## Toxoplasma gondii Putative phosphate carrier (TGGT1_278990)

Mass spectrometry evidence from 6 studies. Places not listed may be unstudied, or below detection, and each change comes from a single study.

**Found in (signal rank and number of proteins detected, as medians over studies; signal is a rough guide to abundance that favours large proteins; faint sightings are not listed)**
- tachyzoites — no. 150 of 4400 (3 studies, 88 to 160)
- cultured cells — no. 170 of 2600 (1 study)

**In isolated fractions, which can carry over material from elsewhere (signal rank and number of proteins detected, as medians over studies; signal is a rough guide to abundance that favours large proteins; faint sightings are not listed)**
- tachyzoites, cytoskeleton — no. 26 of 980 (1 study)

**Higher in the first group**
- Toxoplasma gondii infection vs uninfected — cultured human cells — quantified only in infected (n=6)